== Drosophila melanogaster mRpS31 28S ribosomal protein S31, mitochondrial [Q9VUX1] ==

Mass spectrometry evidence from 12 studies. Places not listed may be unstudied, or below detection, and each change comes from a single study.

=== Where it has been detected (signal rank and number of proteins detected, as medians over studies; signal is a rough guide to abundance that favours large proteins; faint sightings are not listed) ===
* larva — no. 860 of 5000 (1 study)
* flight muscle — no. 790 of 2200 (1 study)
* prepupa — no. 1600 of 6900 (1 study)
* whole body — no. 1600 of 4900 (2 studies, 1500 to 1700)
* testis — no. 2800 of 5700 (1 study)
* head — no. 3100 of 5800 (2 studies, 3000 to 3200)

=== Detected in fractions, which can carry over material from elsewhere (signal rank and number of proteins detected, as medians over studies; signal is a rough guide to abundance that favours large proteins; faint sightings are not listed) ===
* L2-4 cells, final pellet — no. 980 of 3300 (1 study)

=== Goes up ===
* heterozygous atg2 mutation vs mtDNA mutator alone — whole third instar Drosophila melanogaster larvae — 1.6× (n=4)

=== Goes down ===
* POLγ exonuclease-deficient mtDNA mutator vs tamas wild-type control — whole third instar Drosophila melanogaster larvae — 2× (n=4)

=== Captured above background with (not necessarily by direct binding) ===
* Hrp48-GFP pull-down vs GFP alone — anti-GFP pull-downs from ovaries of transgenic Drosophila melanogaster flies — quantified only in Hrp48 (n=3)
* UV crosslinked vs non-crosslinked — oligo-dT polyA+ RNA pull-downs from Drosophila S2 cells — 12× (n=3)
* formaldehyde crosslinked vs non-crosslinked — oligo-dT polyA+ RNA pull-downs from Drosophila S2 cells — 7.1× (n=3)
* dSTING-MiniTurbo pull-down vs EGFP control — streptavidin pull-downs of biotinylated proteins from Drosophila S2 cells — 2× (n=6)

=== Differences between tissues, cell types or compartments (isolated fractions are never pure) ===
* jump muscle vs flight muscle — Drosophila melanogaster — 2.4× lower (n=2)